## FAP48 – Ryanodine-inositol 1,4,5-triphosphate receptor Ca2+ channel___(1 of 1) K04958 - inositol 1,4,5-triphosphate receptor type 1 (ITPR1), Chlamydomonas reinhardtii

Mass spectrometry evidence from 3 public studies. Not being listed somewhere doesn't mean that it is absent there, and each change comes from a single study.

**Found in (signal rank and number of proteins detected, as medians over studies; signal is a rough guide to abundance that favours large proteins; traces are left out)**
cultured cells	rank 2200 of 3500 (1 study)

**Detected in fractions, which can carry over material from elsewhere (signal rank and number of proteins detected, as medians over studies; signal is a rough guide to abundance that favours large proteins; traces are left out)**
cilia	rank 220 of 940 (1 study)

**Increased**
high light for 24 h vs normal light — Chlamydomonas reinhardtii cells grown photoautotrophically in TP medium (strains CC-124, CC-125 and CC-4375 IFT46::YFP) — 1.6-fold (n=12)

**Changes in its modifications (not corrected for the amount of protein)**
S1192 phosphorylation (CHLRE_16g665450v5): high light for 24 h vs normal light — Chlamydomonas reinhardtii cells grown photoautotrophically in TP medium (strains CC-124, CC-125 and CC-4375 IFT46::YFP) — 2.7-fold lower (n=12)